**xdhA Xanthine dehydrogenase, XdhA subunit, Pseudomonas putida**

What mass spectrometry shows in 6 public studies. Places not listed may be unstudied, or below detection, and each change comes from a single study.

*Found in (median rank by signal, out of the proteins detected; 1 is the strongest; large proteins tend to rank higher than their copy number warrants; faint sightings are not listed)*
* cultured cells  #1100 of 2000 (6 studies, 840 to 1400)

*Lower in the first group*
* L-malate added to D-alanine vs D-alanine alone, in engineered Pseudomonas putida KT2440 strain grown in M9 minimal medium: 2.6x (n=3)
* 48 h vs 8 h in deepwell plates, in Pseudomonas putida KT2440 engineered strain 2595: 4.5x (n=3)